**Plasmodium falciparum Uncharacterized protein (PF3D7_1026000)**

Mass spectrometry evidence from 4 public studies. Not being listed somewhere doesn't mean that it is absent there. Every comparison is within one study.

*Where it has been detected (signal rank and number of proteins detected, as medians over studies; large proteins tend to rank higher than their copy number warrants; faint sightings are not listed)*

- gametocytes	#970 of 4300 (1 study)
- asexual blood stage (Plasmodium falciparum with Homo sapiens)	#1200 of 5900 (1 study)
- cultured cells	#1100 of 3800 (2 studies, 570 to 1600)
- cultured cells (Plasmodium falciparum with Homo sapiens)	#1400 of 2500 (1 study)

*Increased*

- DPL deletion vs wild type, day 9 [Plasmodium falciparum IGP2 gametocytes in cultured human red blood cells]: 1.5× (n=4)